**Small acidic metabolites in blood plasma of untrained obese adults (Homo sapiens), negative-mode LC-MS**

Plasma was collected from obese adults at the first visit of a mild-intensity exercise training study, before training started, matched to muscle biopsies from the same visit. Reversed-phase liquid chromatography–mass spectrometry in negative ion mode was used, which detects organic acids, fatty acids and bile acids well.

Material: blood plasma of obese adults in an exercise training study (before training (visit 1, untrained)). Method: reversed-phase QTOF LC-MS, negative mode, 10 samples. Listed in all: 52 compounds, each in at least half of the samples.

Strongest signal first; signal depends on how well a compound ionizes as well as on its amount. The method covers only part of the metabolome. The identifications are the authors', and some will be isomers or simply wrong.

| compound | seen in |
| --- | --- |
| Vaccenic acid | 10/10 |
| Palmitic acid | 10/10 |
| Linoleic acid | 10/10 |
| Citric acid | 10/10 |
| Stearic acid | 10/10 |
| Tryptophan | 10/10 |
| Arachidonic acid | 10/10 |
| Palmitoleic acid | 10/10 |
| 2-Hydroxy-3-methylbutyric acid | 10/10 |
| Docosahexaenoic acid | 10/10 |
| trans-Aconitic acid | 10/10 |
| FA 20:1 | 10/10 |
| Hyodeoxycholic acid | 10/10 |
| Uric acid | 10/10 |
| LPC 16:0 | 10/10 |
| Isocitric acid | 9/10 |
| Hippuric acid | 10/10 |
| 2-Hydroxyisobutyric acid | 10/10 |
| LPE 18:0 | 10/10 |
| alpha-Linolenic acid | 10/10 |
| Myristic acid | 10/10 |
| Phenylalanine | 10/10 |
| Dehydroascorbic acid | 10/10 |
| Phytanic acid | 10/10 |
| Citramalic acid | 10/10 |
| 3-Hydroxy-3-methylglutaric acid | 10/10 |
| Heptadecanoic acid | 10/10 |
| 4-Pyridoxic acid | 10/10 |
| Malic acid | 10/10 |
| Methylmalonic acid | 10/10 |
| Succinic acid | 10/10 |
| 3-(4-Hydroxyphenyl)lactic acid | 10/10 |
| Myristoleic acid | 10/10 |
| Uridine | 10/10 |
| Salicylic acid | 10/10 |
| Nervonic acid | 10/10 |
| Benzoic acid | 10/10 |
| Adipic acid | 10/10 |
| Ursodiol | 10/10 |
| Erucic acid | 10/10 |
| Arachidic acid | 10/10 |
| Tyrosine | 10/10 |
| Lauric acid | 10/10 |
| Theophylline | 6/10 |
| MG 18:1 | 10/10 |
| Azelaic acid | 10/10 |
| 2,4-Dihydroxypteridine | 8/10 |
| Pantothenic acid | 10/10 |
| Behenic acid | 10/10 |
| Biliverdin | 9/10 |
| Cholic acid | 9/10 |
| Lignoceric acid | 10/10 |

Free long-chain fatty acids lead the list, with palmitic, linoleic, stearic and arachidonic acid near the top, together with citric acid, tryptophan and uric acid. Hippuric acid, which derives largely from gut microbial and dietary phenolic metabolism, and several bile acids are also detected.